## Natural killer cells antigen CD94 (Klrd1) in Mus musculus

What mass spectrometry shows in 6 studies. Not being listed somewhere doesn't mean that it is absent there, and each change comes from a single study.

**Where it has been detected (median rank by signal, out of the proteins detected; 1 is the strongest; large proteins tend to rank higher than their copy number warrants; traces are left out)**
- CD8+ T cells | rank 4000 of 6900 (2 studies, 3600 to 4400)
- T cells | rank 4700 of 7400 (1 study)

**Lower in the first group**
- cycloheximide vs none, during 4.5 h anti-CD3 restimulation, Usp30 knockout [in vitro activated cytotoxic T lymphocytes from mouse, maintained in IL-2]: 2x (n=4)

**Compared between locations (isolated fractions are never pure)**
- pDC vs cDC2 [Mus musculus]: 2.3x higher (n=4)
- exosomes vs parental cell lysate [Mus musculus T-cell blasts]: quantified only in CD8 exosomes (n=3)